# JEQ12_017167 – Annexin in Ovis aries

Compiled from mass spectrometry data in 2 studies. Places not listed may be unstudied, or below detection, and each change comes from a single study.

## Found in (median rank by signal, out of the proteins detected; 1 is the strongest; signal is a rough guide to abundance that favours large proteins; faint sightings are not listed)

liver  #260 of 4800 (1 study)

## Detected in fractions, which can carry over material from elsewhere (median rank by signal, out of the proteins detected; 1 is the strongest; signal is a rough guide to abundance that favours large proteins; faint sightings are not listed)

amniotic epithelial cells, culture medium  #91 of 2400 (1 study)
amniotic epithelial cells, microvesicle-depleted culture medium  #380 of 2100 (1 study)